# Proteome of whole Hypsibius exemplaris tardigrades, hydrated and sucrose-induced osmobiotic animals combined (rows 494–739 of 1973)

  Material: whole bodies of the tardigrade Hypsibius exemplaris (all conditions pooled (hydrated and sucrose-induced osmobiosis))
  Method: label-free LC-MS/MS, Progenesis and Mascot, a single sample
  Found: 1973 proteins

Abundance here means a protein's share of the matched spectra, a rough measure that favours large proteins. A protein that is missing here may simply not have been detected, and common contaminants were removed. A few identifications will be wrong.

  Putative WD repeat domain phosphoinositide-interacting protein 2 (BV898_08755) — 0.059%
  Putative Ganglioside-induced differentiation-associated protein 1 (BV898_05003) — 0.059%
  Nesprin-1 (BV898_01949) — 0.059%
  60S acidic ribosomal protein P2 (BV898_04008) — 0.059%
  Short-chain specific acyl-CoA dehydrogenase, mitochondrial (BV898_02621) — 0.059%
  Dehydrogenase/reductase SDR family member 1 (BV898_05691) — 0.059%
  1,5-anhydro-D-fructose reductase (BV898_07558) — 0.059%
  Succinate-semialdehyde dehydrogenase (BV898_10884) — 0.059%
  Lambda-crystallin-like protein (BV898_08102) — 0.059%
  Serpin B9 (BV898_06175) — 0.059%
  Aldehyde dehydrogenase (BV898_02537) — 0.059%
  Chitin-binding type-2 domain-containing protein (BV898_08183) — 0.059%
  NADH dehydrogenase [ubiquinone] 1 alpha subcomplex subunit 9, mitochondrial (BV898_09572) — 0.059%
  Proline iminopeptidase (BV898_11743) — 0.059%
  Putative Hematopoietic prostaglandin D synthase (BV898_08927) — 0.059%
  Transgelin (BV898_10073) — 0.059%
  Plastin-1 (BV898_02676) — 0.058%
  Lysosomal alpha-glucosidase (BV898_02837) — 0.058%
  Capsid protein (BV898_03515) — 0.058%
  GMP synthase (glutamine-hydrolyzing) (BV898_07195) — 0.058%
  Putative Fatty acid-binding protein, adipocyte (BV898_11919) — 0.058%
  Hemerythrin domain-containing protein (BV898_13994) — 0.058%
  Lamin-1 (A0A125S9M4) — 0.058%
  Putative Cellular retinoic acid-binding protein 1 (BV898_03865) — 0.057%
  Ig-like domain-containing protein (BV898_04183) — 0.057%
  Epoxide hydrolase (BV898_00589) — 0.057%
  Putative Eukaryotic translation initiation factor 4 gamma 3 (BV898_07212) — 0.057%
  Extended synaptotagmin-2 (BV898_02259) — 0.057%
  Sorting nexin (BV898_12079) — 0.056%
  26S protease regulatory subunit 6B (BV898_13266) — 0.056%
  26S proteasome non-ATPase regulatory subunit 12 (BV898_09351) — 0.056%
  Zinc-type alcohol dehydrogenase-like protein C1198.01 (BV898_09627) — 0.056%
  Aromatic-L-amino-acid decarboxylase (BV898_02679) — 0.056%
  Glycine-rich cell wall structural protein 1 (BV898_07578) — 0.056%
  Signal transducer and activator of transcription (BV898_00706) — 0.056%
  Suppressor of lurcher protein 1 (BV898_02532) — 0.056%
  Hsp90 chaperone protein kinase-targeting subunit (BV898_08138) — 0.056%
  V-type proton ATPase subunit C (BV898_12475) — 0.056%
  60S ribosomal protein L30 (BV898_11411) — 0.056%
  cAMP-dependent protein kinase type II regulatory subunit (BV898_01870) — 0.056%
  Putative Very-long-chain 3-oxoacyl-CoA reductase-A (BV898_06426) — 0.056%
  40S ribosomal protein S21 (BV898_11123) — 0.055%
  Putative Zinc finger protein 681 (BV898_00110) — 0.055%
  Very-long-chain 3-oxoacyl-CoA reductase-B (BV898_05776) — 0.055%
  Similar to (BV898_04362) — 0.055%
  Putative Transmembrane protease serine 6 (BV898_03218) — 0.055%
  Putative Nascent polypeptide-associated complex subunit alpha-like protein 1 (BV898_04316) — 0.055%
  14_3_3 domain-containing protein (BV898_04112) — 0.055%
  40S ribosomal protein S7 (BV898_09825) — 0.055%
  Tumor protein D54 (BV898_04399) — 0.055%
  Putative Chymotrypsinogen 2 (BV898_12066) — 0.054%
  Alanine transaminase (BV898_05365) — 0.054%
  Epimerase domain-containing protein (BV898_05484) — 0.054%
  ATP synthase subunit gamma, mitochondrial (BV898_02880) — 0.054%
  40S ribosomal protein S25 (BV898_08342) — 0.054%
  40S ribosomal protein S16 (BV898_07818) — 0.054%
  Protein argonaute-1 (BV898_04923) — 0.054%
  60S ribosomal protein L35a (BV898_13210) — 0.053%
  60S ribosomal protein L17 (BV898_12316) — 0.053%
  SHSP domain-containing protein (BV898_06733) — 0.053%
  Peptidase M12A domain-containing protein (BV898_00200) — 0.053%
  RuvB-like helicase (BV898_01247) — 0.053%
  CUB domain-containing protein (BV898_01326) — 0.053%
  Malic enzyme (BV898_06597) — 0.053%
  Serine/threonine-protein phosphatase (BV898_00963) — 0.053%
  Late embryogenesis abundant protein (BV898_03429) — 0.053%
  Putative S-crystallin 3 (BV898_13218) — 0.053%
  Chitin-binding type-2 domain-containing protein (BV898_10233) — 0.053%
  Serine/arginine-rich splicing factor 1 (BV898_02634) — 0.053%
  Isovaleryl-CoA dehydrogenase, mitochondrial (BV898_02960) — 0.053%
  Putative Cytochrome c oxidase subunit 6B (BV898_12256) — 0.052%
  Thioredoxin-like protein 1 (BV898_00565) — 0.052%
  Hva1_TUDOR domain-containing protein (BV898_01496) — 0.052%
  Aminopeptidase N (BV898_05677) — 0.052%
  Secreted protein (BV898_03259) — 0.052%
  DNA-directed RNA polymerase subunit (BV898_13707) — 0.052%
  Fungal_trans domain-containing protein (BV898_04802) — 0.052%
  Cytochrome c1, heme protein, mitochondrial (BV898_04684) — 0.052%
  ZP domain-containing protein (BV898_07381) — 0.052%
  Protein arginine N-methyltransferase 8 (BV898_12548) — 0.052%
  DUF3523 domain-containing protein (BV898_07769) — 0.052%
  Putative Serine hydrolase-like protein (BV898_07529) — 0.051%
  Methyltransf_25 domain-containing protein (BV898_00586) — 0.051%
  Cytochrome P450 2U1 (BV898_00571) — 0.051%
  Coronin (BV898_00951) — 0.051%
  Dihydrolipoyllysine-residue succinyltransferase component of 2-oxoglutarate dehydrogenase complex, mitochondrial (BV898_13805) — 0.051%
  Proteasome subunit alpha type (BV898_08727) — 0.051%
  Collagen alpha-2(IV) chain (BV898_10881) — 0.051%
  Putative Sulfotransferase 1C4 (BV898_00328) — 0.051%
  Putative Monocarboxylate transporter 12 (BV898_00659) — 0.051%
  DNA topoisomerase I (BV898_13257) — 0.051%
  Dihydropyrimidinase (BV898_05934) — 0.05%
  Short/branched chain specific acyl-CoA dehydrogenase, mitochondrial (BV898_13238) — 0.05%
  Nudix hydrolase domain-containing protein (BV898_01527) — 0.05%
  RNA helicase (BV898_04478) — 0.05%
  Selenoprotein O (BV898_03891) — 0.05%
  A to I editase domain-containing protein (BV898_04359) — 0.05%
  DUF4419 domain-containing protein (BV898_06497) — 0.05%
  Putative histone-binding protein Caf1 (BV898_08206) — 0.05%
  Formimidoyltransferase-cyclodeaminase (BV898_10688) — 0.05%
  Cystathionine gamma-lyase (BV898_10651) — 0.05%
  Reticulon-4-interacting protein 1, mitochondrial (BV898_03960) — 0.05%
  Mucin-2-like (BV898_13836) — 0.05%
  Histone H2A (BV898_08338) — 0.05%
  Isocitrate dehydrogenase (BV898_02320) — 0.049%
  NADH dehydrogenase [ubiquinone] 1 beta subcomplex subunit 10 (BV898_01874) — 0.049%
  Putative Neuronal acetylcholine receptor subunit alpha-2 (BV898_06077) — 0.049%
  60S ribosomal protein L27a (BV898_13265) — 0.049%
  Putative THO complex subunit 4 (BV898_09964) — 0.049%
  Sorting nexin-2 (BV898_05376) — 0.049%
  Chitin-binding type-2 domain-containing protein (BV898_08168) — 0.049%
  Histone H2A (BV898_11086) — 0.049%
  Proliferation-associated protein 2G4 (BV898_02516) — 0.049%
  ApeC domain-containing protein (BV898_14210) — 0.049%
  Dehydrogenase/reductase SDR family member 1 (BV898_04131) — 0.049%
  Peroxiredoxin-5 (BV898_13086) — 0.049%
  Superoxide dismutase (BV898_02712) — 0.049%
  Putative Histone H1-delta (BV898_11407) — 0.049%
  Nucleobindin-2 (BV898_03642) — 0.048%
  Proteasome subunit alpha type (BV898_01807) — 0.048%
  Ras-related protein Rab-11A (BV898_12606) — 0.048%
  GCS light chain (BV898_12892) — 0.048%
  Integrin alpha-PS1 (BV898_04492) — 0.048%
  Quinone oxidoreductase (BV898_00433) — 0.047%
  Putative Cytochrome b-c1 complex subunit 2, mitochondrial (BV898_09288) — 0.047%
  Neutral alpha-glucosidase AB (BV898_06186) — 0.047%
  Endo/exonuclease/phosphatase domain-containing protein (BV898_06870) — 0.047%
  Putative Transmembrane protease serine 6 (BV898_03216) — 0.047%
  Protein phosphatase 1 regulatory subunit 7 (BV898_10502) — 0.047%
  Putative Ovochymase-2 (BV898_07766) — 0.047%
  Lissencephaly-1 homolog (BV898_04269) — 0.047%
  Cathepsin B (BV898_04264) — 0.046%
  Succinyl-CoA:3-ketoacid-coenzyme A transferase (BV898_09645) — 0.046%
  Dolichyl-diphosphooligosaccharide--protein glycotransferase (BV898_01169) — 0.046%
  Calponin-like protein OV9M (BV898_01080) — 0.046%
  Eukaryotic translation initiation factor 2 subunit 2 (BV898_06213) — 0.046%
  Galactokinase (BV898_10846) — 0.046%
  26S proteasome non-ATPase regulatory subunit 8 (BV898_09203) — 0.046%
  Putative SH3 domain-binding glutamic acid-rich protein-like protein (BV898_02975) — 0.046%
  Eukaryotic peptide chain release factor subunit 1 (BV898_00088) — 0.046%
  Putative Amphiphysin (BV898_00710) — 0.046%
  Actin-related protein 3 (BV898_08104) — 0.046%
  ER membrane protein complex subunit 1 (BV898_01644) — 0.046%
  MAM domain-containing protein (BV898_02420) — 0.046%
  Atlastin (BV898_07862) — 0.046%
  Cytochrome P450 2J6 (BV898_09227) — 0.046%
  3-hydroxyisobutyrate dehydrogenase (BV898_07086) — 0.046%
  Histone H1 (BV898_09539) — 0.046%
  Ras-related protein Rab-2A (BV898_09307) — 0.046%
  Mannose-1-phosphate guanylyltransferase (BV898_02217) — 0.046%
  Glutathione synthetase (BV898_05261) — 0.046%
  Protein disulfide-isomerase A4 (BV898_09455) — 0.046%
  Dolichyl-diphosphooligosaccharide--protein glycosyltransferase subunit 2 (BV898_09565) — 0.046%
  Macrophage migration inhibitory factor (BV898_04073) — 0.046%
  Maleylacetoacetate isomerase (BV898_03278) — 0.046%
  Putative Calcium/calmodulin-dependent protein kinase type II subunit beta (BV898_07227) — 0.046%
  Omega-amidase NIT2 (BV898_04831) — 0.045%
  Ras-related protein Rap-1b (BV898_00012) — 0.045%
  L-gulonolactone oxidase (BV898_03535) — 0.045%
  Sucrase-isomaltase, intestinal (BV898_01290) — 0.045%
  Metalloendopeptidase (BV898_06078) — 0.045%
  Toll-interacting protein (BV898_03622) — 0.045%
  Putative OCIA domain-containing protein 1 (BV898_03781) — 0.045%
  Putative PDZ and LIM domain protein 3 (BV898_01455) — 0.045%
  Acetoacetate decarboxylase (BV898_10058) — 0.045%
  Putative S-crystallin 3 (BV898_00828) — 0.045%
  Putative maltose O-acetyltransferase (BV898_06306) — 0.045%
  Serine/threonine protein phosphatase 2A regulatory subunit (BV898_04483) — 0.045%
  PQQ-binding-like beta-propeller repeat protein (BV898_08586) — 0.044%
  Carboxypeptidase (BV898_03125) — 0.044%
  Putative TLR4 interactor with leucine rich repeats (BV898_08204) — 0.044%
  Aminoacyl tRNA synthase complex-interacting multifunctional protein 1 (BV898_08160) — 0.043%
  Cytochrome c (BV898_04344) — 0.043%
  60S ribosomal protein L14 (BV898_03742) — 0.043%
  Cathepsin X (BV898_02863) — 0.043%
  UPF0160 protein MYG1, mitochondrial (BV898_02715) — 0.043%
  Sushi domain-containing protein (BV898_04426) — 0.043%
  Uncharacterized protein (BV898_08682) — 0.043%
  Ras-related protein Rab-7a (BV898_01843) — 0.043%
  Insulin-degrading enzyme (BV898_00600) — 0.043%
  Alpha-L-fucosidase (BV898_08595) — 0.043%
  Sema domain-containing protein (BV898_05627) — 0.043%
  Cathepsin L (BV898_07828) — 0.043%
  Cytotardin (A0A125S9M6) — 0.043%
  Putative Cellular retinoic acid-binding protein 2 (BV898_12324) — 0.043%
  Alanine--glyoxylate aminotransferase 2, mitochondrial (BV898_10140) — 0.043%
  MARVEL domain-containing protein (BV898_06070) — 0.043%
  Fumarylacetoacetase (BV898_05801) — 0.043%
  Kinesin heavy chain (BV898_07714) — 0.043%
  Phosphoacetylglucosamine mutase (BV898_00176) — 0.043%
  40S ribosomal protein S14 (BV898_07185) — 0.043%
  Exportin-1 (BV898_05380) — 0.043%
  Carbonic anhydrase (BV898_12405) — 0.043%
  Uncharacterized protein (BV898_08969) — 0.043%
  Putative NADH dehydrogenase [ubiquinone] 1 alpha subcomplex subunit 8 (BV898_02503) — 0.043%
  Putative Jasmonic acid-amido synthetase JAR1 (BV898_08172) — 0.043%
  RuvB-like helicase (BV898_01518) — 0.043%
  Putative Proteasome subunit beta type-2 (BV898_11126) — 0.043%
  Macrophage colony-stimulating factor 1 receptor 2 (BV898_03543) — 0.043%
  SHSP domain-containing protein (BV898_03100) — 0.043%
  GTP-binding protein 128up (BV898_08464) — 0.042%
  Eukaryotic peptide chain release factor GTP-binding subunit ERF3A (BV898_09586) — 0.042%
  Adenylosuccinate lyase (BV898_07126) — 0.042%
  Microsomal epoxide hydrolase (BV898_04950) — 0.042%
  Cathepsin L1 (BV898_09382) — 0.042%
  Serine/threonine-protein phosphatase (BV898_07462) — 0.042%
  Secreted protein (BV898_01090) — 0.042%
  Aminomethyltransferase (BV898_07407) — 0.042%
  Phenylalanine-4-hydroxylase (BV898_00404) — 0.042%
  Putative Sarcoplasmic calcium-binding protein 1 (BV898_14174) — 0.041%
  40S ribosomal protein S12 (BV898_12551) — 0.041%
  Phosphatidylinositol transfer protein alpha isoform (BV898_06117) — 0.041%
  Ras-like GTP-binding protein Rho1 (BV898_02858) — 0.041%
  DnaJ-like protein subfamily B member 4 (BV898_12428) — 0.041%
  RNA helicase (BV898_20146) — 0.041%
  Acetyl-CoA carboxylase (BV898_10708) — 0.041%
  DUF2382 domain-containing protein (BV898_01950) — 0.041%
  Cloroperoxidase (BV898_03536) — 0.041%
  Protein dumpy-20 (BV898_09062) — 0.041%
  NYN domain-containing protein (BV898_01040) — 0.041%
  Protein transport protein Sec61 subunit alpha isoform B (BV898_01246) — 0.041%
  Purple acid phosphatase (BV898_05858) — 0.041%
  eIF-2-alpha kinase activator GCN1 (BV898_03766) — 0.041%
  Hydroxymethylbilane hydrolyase [cyclizing] (BV898_08315) — 0.041%
  Methylcrotonoyl-CoA carboxylase (BV898_00546) — 0.04%
  Ras-related protein Rab-10 (BV898_05182) — 0.04%
  Neuronal calcium sensor 2 (BV898_14159) — 0.04%
  Anoctamin (BV898_01751) — 0.04%
  Chitin-binding type-2 domain-containing protein (BV898_08185) — 0.04%
  Putative Interferon-related developmental regulator 1 (BV898_11671) — 0.04%
  Prohibitin (BV898_11869) — 0.04%
  Dynamin-1-like protein (BV898_13658) — 0.04%
  N-acetylneuraminate lyase (BV898_10585) — 0.04%
  Sodium/nucleoside cotransporter 1 (BV898_13993) — 0.04%
  Methylmalonyl-CoA mutase (BV898_08523) — 0.04%
  Putative tricarboxylate transport protein, mitochondrial (BV898_01024) — 0.04%
  Integrin beta (BV898_12252) — 0.04%
  Dystroglycan 1 (BV898_02969) — 0.04%
  Putative Very-long-chain 3-oxoacyl-CoA reductase-A (BV898_02459) — 0.04%
  Mitogen-activated protein kinase (BV898_00978) — 0.04%
  60S ribosomal protein L11 (BV898_13339) — 0.04%
  Acetoacetate decarboxylase (BV898_10056) — 0.039%
  Protein transport protein SEC23 (BV898_07211) — 0.039%
  Flotillin-1 (BV898_12975) — 0.039%
  DNA-directed RNA polymerase subunit beta (BV898_01279) — 0.039%
  Chitin-binding type-2 domain-containing protein (BV898_08166) — 0.039%